== Mus musculus Smyd5 (Protein-lysine N-trimethyltransferase SMYD5) [Q3TYX3] ==

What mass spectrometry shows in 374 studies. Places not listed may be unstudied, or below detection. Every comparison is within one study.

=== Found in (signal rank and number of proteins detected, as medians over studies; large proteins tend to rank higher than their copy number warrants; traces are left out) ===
pancreatic epithelial cells  no. 870 of 5400 (1 study)
cancer-associated fibroblasts  no. 1200 of 5500 (1 study)
posterior presomitic mesoderm  no. 1500 of 7400 (1 study)
anterior presomitic mesoderm  no. 1600 of 7500 (1 study)
nucleus pulposus  no. 1200 of 4300 (1 study)
N9 microglia  no. 1500 of 6300 (1 study)
somites  no. 1700 of 7500 (1 study)
muscle stem cells  no. 1700 of 6900 (1 study)
spinal cord stem cell cultures  no. 1800 of 7700 (1 study)
IMG microglial cells  no. 1800 of 7700 (2 studies, 1300 to 2400)
BMA3.1A7 cells  no. 1600 of 5500 (1 study)
MH22a cells  no. 1700 of 6300 (1 study)
gastruloids  no. 1600 of 5000 (1 study)
neuroblastoma tumor  no. 2000 of 8200 (2 studies, 1000 to 3000)
nucleus accumbens  no. 1700 of 5400 (1 study)
pluripotent stem cells  no. 1900 of 7000 (1 study)
primary neurons  no. 2200 of 9200 (1 study)
BV-2 cells  no. 1900 of 6200 (3 studies, 1100 to 1900)
blood progenitor cells  no. 2200 of 8300 (1 study)
embryo  no. 1800 of 5700 (1 study)
AML12 cells  no. 1600 of 4100 (3 studies, 1600 to 4400)
spinal cord macrophages  no. 2300 of 8400 (1 study)
bone marrow inflammatory monocytes  no. 2100 of 6700 (1 study)
embryonic stem cells  no. 1800 of 5000 (24 studies, middle half 1400 to 2400)
MPC3 cells  no. 1300 of 2500 (1 study)
hypothalamus  no. 2100 of 6300 (5 studies, 1400 to 4200)
Ba/F3 cells  no. 1900 of 4900 (3 studies, 1800 to 1900)
CLU177 cells  no. 1800 of 4100 (1 study)
immortalized bone marrow-derived macrophages  no. 2000 of 5100 (3 studies, 1200 to 2300)
hepatoma cells  no. 2600 of 8600 (1 study)
lung adenocarcinoma cells  no. 2100 of 5500 (1 study)
Neuro-2a cells  no. 2400 of 6900 (3 studies, 2000 to 3200)
lymph node T cells  no. 2400 of 7000 (1 study)
head  no. 2200 of 5800 (1 study)
retinal progenitor cells  no. 2000 of 4700 (1 study)
immortalized macrophages  no. 2000 of 4900 (1 study)
reticulocytes  no. 1300 of 2000 (1 study)
CGR8 cells  no. 2300 of 6000 (1 study)
activated CD4+ T cells  no. 2000 of 4600 (2 studies, 1900 to 2100)
pancreatic cancer cells  no. 2500 of 7100 (1 study)
Th2 cells  no. 2500 of 7200 (2 studies, 2200 to 2900)
Hepa 1-6 cells  no. 2400 of 6100 (2 studies, 2300 to 2400)
peritoneal macrophages  no. 2500 of 6800 (1 study)
ovary  no. 2700 of 7900 (1 study)
cytotoxic T cells  no. 2400 of 6400 (4 studies, 2100 to 2800)
E0771 cells  no. 2400 of 6000 (1 study)
lens  no. 1700 of 3100 (2 studies, 1400 to 2000)
AML cells  no. 2300 of 5600 (1 study)
lens fiber cells  no. 1500 of 2400 (1 study)
naive CD8+ T cells  no. 2000 of 4300 (1 study)
activated B cells  no. 2700 of 7800 (2 studies, 2500 to 3000)
LM3 cells  no. 2400 of 5800 (1 study)
small cell lung cancer cells  no. 2400 of 5700 (1 study)
mammary tumor cells  no. 1600 of 2800 (2 studies, 1400 to 1900)
neural stem cells  no. 2500 of 6000 (2 studies, 680 to 4300)
hippocampal neurons  no. 2800 of 7300 (2 studies, 2300 to 3200)
NSC-34 cells  no. 2600 of 6300 (1 study)
CD8+ T cells  no. 2700 of 6800 (12 studies, middle half 2100 to 2900)
spinal cord neural stem cells  no. 2400 of 5400 (1 study)
iKras PDAC cells  no. 2300 of 5100 (1 study)
muscle satellite cells  no. 1700 of 2700 (1 study)
midbrain  no. 2400 of 5100 (1 study)
quadriceps muscle  no. 2200 of 4200 (2 studies, 1200 to 3100)
gastrocnemius muscle  no. 2200 of 4300 (2 studies, 1400 to 3000)
marginal zone B cells  no. 2400 of 4900 (1 study)
splenic marginal zone B cells  no. 2400 of 4900 (1 study)
large intestine  no. 2900 of 7300 (1 study)
primary myoblasts  no. 2700 of 6000 (1 study)
B cells  no. 2800 of 6800 (2 studies, 2700 to 3000)
reprogrammed hepatocytes  no. 2100 of 3800 (1 study)
microglia  no. 2700 of 6300 (7 studies, 1500 to 4400)
CD4+ T cells  no. 2900 of 7100 (7 studies, 2200 to 4200)
RAW264.7 cells  no. 2600 of 5300 (3 studies, 2400 to 2900)
striatum  no. 2800 of 6100 (6 studies, 2300 to 4500)
visceral adipose tissue  no. 3300 of 8700 (1 study)
brain  no. 2800 of 6100 (25 studies, middle half 2300 to 3500)
pancreas  no. 3100 of 7400 (2 studies, 3000 to 3200)
embryo head  no. 3100 of 7400 (1 study)
hepatocytes  no. 2500 of 4700 (2 studies, 1300 to 3700)
KPK cells  no. 2200 of 3700 (1 study)
hippocampus  no. 2500 of 4800 (27 studies, middle half 2000 to 3000)
prefrontal cortex  no. 2900 of 6200 (3 studies, 2200 to 3000)
cortical astrocytes  no. 2900 of 6500 (1 study)
cortex  no. 2700 of 5400 (2 studies, 2400 to 2900)
MutuDC cells  no. 2900 of 6400 (1 study)
testis  no. 3100 of 7200 (5 studies, 2900 to 5900)
osteoclasts  no. 2100 of 3400 (1 study)
brown adipose tissue  no. 2900 of 6100 (3 studies, 2400 to 4100)
subcutaneous adipose tissue  no. 2900 of 6200 (2 studies, 2500 to 3300)
corpus callosum  no. 2700 of 5100 (2 studies, 2400 to 3000)
bone marrow monocytes  no. 2400 of 4200 (1 study)
NCU10K cells  no. 2200 of 3600 (1 study)
neocortex  no. 2700 of 5100 (1 study)
NIH-3T3 cells  no. 2600 of 4900 (7 studies, 1600 to 3700)
T cells  no. 3100 of 6800 (2 studies, 2300 to 3900)
colon (Mus musculus with Citrobacter rodentium)  no. 2600 of 4700 (1 study)
cerebral cortex  no. 3200 of 6700 (8 studies, middle half 2600 to 3700)
blastocyst  no. 2500 of 4200 (1 study)
embryonic fibroblasts  no. 3100 of 6500 (16 studies, middle half 2200 to 3500)
activated splenocytes  no. 2800 of 5000 (1 study)
Th17 cells  no. 3100 of 6000 (1 study)
skin fibroblasts  no. 2900 of 5400 (1 study)
MEF cells  no. 2800 of 5100 (1 study)
preosteoclasts  no. 3000 of 5600 (1 study)
gonadal adipose tissue  no. 3200 of 6400 (1 study)
calvarial osteoblasts  no. 2800 of 4800 (1 study)
round spermatids  no. 3100 of 6100 (2 studies, 2900 to 3400)
cultured microglia  no. 3300 of 7000 (1 study)
cardiac outflow tract  no. 3200 of 6200 (1 study)
peritoneal exudate cells  no. 2800 of 4700 (1 study)
pericytes  no. 2800 of 5000 (1 study)
Hoxb8 progenitor cells  no. 2800 of 4800 (1 study)
spermatogonia  no. 3100 of 5900 (2 studies, 2800 to 3400)
bEnd.3 cells  no. 3000 of 5300 (2 studies, 2700 to 3300)
preMegE bone marrow progenitors  no. 2600 of 4200 (1 study)
jejunum  no. 3600 of 7600 (2 studies, 3300 to 3900)
epididymal white adipose tissue  no. 3400 of 6700 (2 studies, 2700 to 4000)
heart  no. 2900 of 4900 (9 studies, middle half 2800 to 3800)
B16 cells  no. 3100 of 5600 (1 study)
thalamus  no. 3900 of 8800 (1 study)
mIMCD-3 cells  no. 3000 of 5100 (2 studies, 2700 to 3200)
C2C12 myotubes  no. 2500 of 3600 (1 study)
J774A.1 cells  no. 3200 of 5900 (1 study)
spleen  no. 3800 of 8200 (6 studies, 2900 to 4200)
naive CD4+ T cells  no. 2700 of 4200 (2 studies, 2300 to 3100)
bone marrow pro/pre-B cells  no. 2700 of 4200 (1 study)
embryonic cerebral cortex  no. 3300 of 6200 (2 studies, 2600 to 4000)
bone marrow-derived macrophages  no. 3400 of 6300 (5 studies, 2900 to 4000)
glomeruli  no. 4300 of 9700 (1 study)
skeletal muscle  no. 2900 of 4600 (5 studies, 1900 to 4200)
B16-F10 cells  no. 3700 of 7400 (1 study)
left atrium  no. 3200 of 5300 (2 studies, 2600 to 3800)
colon  no. 3500 of 6400 (4 studies, 1400 to 4900)
cortical neurons  no. 3700 of 6900 (3 studies, 2800 to 4000)
sciatic nerve  no. 3600 of 6700 (4 studies, 2000 to 4100)
lung  no. 3900 of 7900 (5 studies, 1600 to 5600)
LLC cells  no. 3300 of 5500 (1 study)
fibroblasts  no. 3500 of 6400 (2 studies, 3300 to 3700)
intestinal organoids  no. 3200 of 5300 (2 studies, 3100 to 3400)
aorta  no. 3000 of 4600 (2 studies, 2800 to 3200)
adipose tissue  no. 3600 of 6500 (1 study)
preCFU-E bone marrow progenitors  no. 3000 of 4400 (1 study)
distal colon  no. 3400 of 6000 (1 study)
bone marrow  no. 3900 of 7600 (2 studies, 2700 to 5000)
right ventricle  no. 3100 of 4900 (2 studies, 2800 to 3500)
lung tumor  no. 3300 of 5500 (1 study)
left ventricle  no. 3200 of 5100 (2 studies, 2600 to 3800)
podocytes  no. 3900 of 7400 (1 study)
ileum  no. 3600 of 6100 (1 study)
liver  no. 3500 of 6000 (39 studies, middle half 2900 to 4000)
thymus  no. 4100 of 7900 (2 studies)
soleus muscle  no. 3200 of 4700 (2 studies, 3000 to 3400)
stomach  no. 4000 of 7700 (3 studies, 2400 to 5300)
proximal colon  no. 3600 of 5900 (1 study)
Paneth cells  no. 3200 of 4600 (1 study)
pancreatic cancer organoids  no. 3300 of 5100 (1 study)
Paneth cells (Mus musculus with Salmonella enterica)  no. 3200 of 4600 (1 study)
C2C12 cells  no. 3700 of 6100 (2 studies, 2900 to 4500)
ML-1 cells  no. 4000 of 7000 (1 study)
macrophages  no. 3500 of 5500 (2 studies, 3500 to 3600)
spleen B cells  no. 3700 of 5900 (2 studies, 3400 to 4000)
subcutaneous white adipose tissue  no. 3800 of 6100 (3 studies, 3200 to 4600)
intestine  no. 4200 of 7600 (3 studies, 1600 to 4500)
retina  no. 4000 of 6700 (4 studies, 3700 to 4700)
kidney  no. 4100 of 6800 (9 studies, middle half 3600 to 4400)
thoracic aorta  no. 4400 of 7900 (1 study)
splenic red pulp macrophages  no. 4000 of 6400 (1 study)
pancreatic islets  no. 4700 of 8500 (2 studies, 4500 to 5000)
small intestine  no. 4300 of 6900 (1 study)
gonadal white adipocytes  no. 4500 of 7600 (1 study)
spermatocytes  no. 4400 of 7000 (1 study)
hematopoietic progenitor cells  no. 4300 of 6600 (1 study)
hippocampal graft (Homo sapiens with Mus musculus)  no. 4600 of 7600 (1 study)
dorsal root ganglion  no. 4900 of 8800 (2 studies, 4800 to 5100)
liver sinusoidal endothelial cells  no. 4300 of 6500 (1 study)
paw skin  no. 4400 of 6900 (2 studies, 4200 to 4600)
brain endothelial cells  no. 4600 of 7200 (1 study)
tenocytes  no. 4200 of 6200 (1 study)
diaphragm  no. 4200 of 6100 (1 study)
MIN6 cells  no. 5000 of 8300 (1 study)

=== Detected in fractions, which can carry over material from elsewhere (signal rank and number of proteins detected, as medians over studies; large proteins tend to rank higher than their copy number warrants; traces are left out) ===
hippocampus, cytosol  no. 1200 of 7800 (1 study)
cerebral cortex, cytosol  no. 1200 of 8200 (1 study)
stem cells, chromatin  no. 1100 of 4600 (1 study)
embryonic stem cells, chromatin  no. 1500 of 7900 (1 study)
cerebral cortex, synaptosomes  no. 1900 of 8100 (1 study)
hippocampus, synaptosomes  no. 2300 of 8100 (1 study)

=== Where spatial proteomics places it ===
cytosol  E14TG2a cells
cytoplasm  liver

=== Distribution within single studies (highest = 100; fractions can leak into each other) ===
BV-2 cells 100, microglia 51, cultured microglia 31
brain 100, heart 94, skeletal muscle 82, stomach 82, down to lung 32
fractions of neural stem cells: cytosol 100, whole 49, nucleus 9
fractions of 4T1 cells: large extracellular vesicles 100, small extracellular vesicles 87, blebbisomes 60, 2800 g pellet 43, down to motile vesicles 28

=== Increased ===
LPS + IL-4 stimulation vs naive [primary B cells from mouse lymph nodes, activated in culture]: 2.6× (n=3)
activated vs naive [primary B cells from mouse lymph nodes]: 2.5× (n=3)
LPS and IL-4 (24 h) vs naive [CD19+ B cells sorted from lymph nodes of adult C57BL/6 mice]: 2.2× (n=3)
anti-CD40 + IL-4 (40 h) vs naive [B cells purified from lymph nodes of adult C57BL/6 mice]: 1.7× (n=3)
anti-IgM (40 h) vs naive [B cells purified from lymph nodes of adult C57BL/6 mice]: 2.4× (n=3)
anti-IgM + anti-CD40 (40 h) vs naive [B cells purified from lymph nodes of adult C57BL/6 mice]: 2.3× (n=3)
anti-IgM + anti-CD40 + IL-4 (40 h) vs naive [B cells purified from lymph nodes of adult C57BL/6 mice]: 2.7× (n=3)
anti-IgM + IL-4 (40 h) vs naive [B cells purified from lymph nodes of adult C57BL/6 mice]: 2.5× (n=3)
blastocyst vs full-grown oocyte [blastocysts from C57BL/6J female x PWK/PhJ male mice, cultured in vitro from 8-cell embryos vs full-grown oocytes of C57BL/6J female mice]: quantified only in Blastocyst (n=2)
CD3/CD28 stimulation for 48 h vs not stimulated, Foxk1 knockout [CD8+ T cells from wild-type mice]: 2.8× (n=4)
day 3 vs day 0 of reprogramming, wild-type [mouse embryonic fibroblasts and early iPSC colonies during reprogramming with Yamanaka factors]: 3.1× (n=3)
day 3 vs day 0 of reprogramming, CYLD-deficient [mouse embryonic fibroblasts and early iPSC colonies during reprogramming with Yamanaka factors]: 4.2× (n=3)
wild-type LSD1 rescue vs Lsd1 knockout [mouse CCE embryonic stem cells]: 1.3× (n=4)
liver-specific Lonp1 knockout vs wild type [liver of mice]: 1.7× (n=3)
hepatocyte-specific Atg7 knockout vs control [cytoplasmic fraction of livers from 3-month-old C57BL/6 mice]: 1.7×
32 °C vs 37 °C, both in 350 mOsm/l medium [quiescent primary lung fibroblasts from mice, grown to confluence in culture]: 1.5× (n=2)
24 h activation with anti-CD3/CD28 vs resting, young mice [naive CD4+ T cells purified from spleens of mice]: 4.7× (n=3)
cycloheximide vs control [mouse NIH/3T3 fibroblasts]: 1.5× (n=4)
beta-cell Vps41 knockout vs floxed control [pancreatic islets of female mice]: 2.2× (n=3)

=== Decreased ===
Myc knockout vs control [splenic follicular B cells from mice, sorted and activated in culture with anti-IgM and IL-4 for 24 h]: 1.5× (n=3)
4 weeks vs 1 week of age [brain of C57BL/6J mice]: 1.5× (n=9)
CRM12 C. rodentium-attached cells (6 dpi) vs uninfected [EpCAM+ colonic epithelial cells sorted from distal colon of C57BL/6 mice]: 1.7× (n=3)
CYLD-deficient vs wild-type, day 3 of reprogramming [mouse embryonic fibroblasts and early iPSC colonies during reprogramming with Yamanaka factors]: 2.4× (n=3)
CYLD-deficient vs wild-type, day 4 of reprogramming [mouse embryonic fibroblasts and early iPSC colonies during reprogramming with Yamanaka factors]: 1.8× (n=3)
serum/LIF steady state vs 2iL ground state [mouse E14Tg2a embryonic stem cells]: 1.7× (n=3)
Lsd1 knockout vs wild type [mouse CCE embryonic stem cells]: 1.3× (n=4)
day 4 neutrophils vs day 0 progenitors, control cells [neutrophils differentiated from mouse Hoxb8 cells for 4 days vs mouse Hoxb8 cell-derived progenitors, before differentiation]: quantified only in d0 control (n=3)
4 weeks vs 1 week of age [kidney of C57BL/6J mice]: 1.7× (n=10)
p62 T352A knock-in vs p62 wild type, both with hepatocyte Atg7 knockout [cytoplasmic fraction of livers from 3-month-old C57BL/6 mice]: 1.5×
450 mOsm/l medium vs 350 mOsm/l control, both at 37 °C [quiescent primary lung fibroblasts from mice, grown to confluence in culture]: 1.4× (n=2)
valinomycin with oleic acid vs valinomycin alone [mouse NIH-3T3 fibroblasts]: 1.9× (n=3)

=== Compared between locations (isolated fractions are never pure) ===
MoVes vs small EVs [extracellular vesicles from mouse 4T1 breast cancer cells]: 2.4× lower (n=3)
MoVes vs large EVs [extracellular vesicles from mouse 4T1 breast cancer cells]: 3.6× lower (n=3)
CD11b-high vs CD11b-low precursors, both from control mice [Mus musculus bone marrow monocytes]: 1.6× lower (n=4)
brain capillary fraction vs whole brain lysate [Mus musculus]: quantified only in whole brain (n=4)
dorsal spinal cord vs dorsal root ganglia [Mus musculus]: 1.5× higher (n=6)
kidney vs brain [Mus musculus]: 1.4× lower (n=2)
kidney vs liver, ZT4 [Mus musculus nuclear extract]: 1.7× lower (n=3)
kidney vs liver, ZT7 [Mus musculus nuclear extract]: 1.5× lower (n=3)
kidney vs liver, ZT10 [Mus musculus nuclear extract]: 1.6× lower (n=3)
lung vs liver, ZT7 [Mus musculus nuclear extract]: 1.6× lower (n=3)
lung vs liver, ZT10 [Mus musculus nuclear extract]: 2.2× lower (n=3)
nucleus vs whole cell input [mouse neural stem cells]: 5.1× lower (n=4)
nucleus vs cytosol [mouse neural stem cells]: 11× lower (n=4)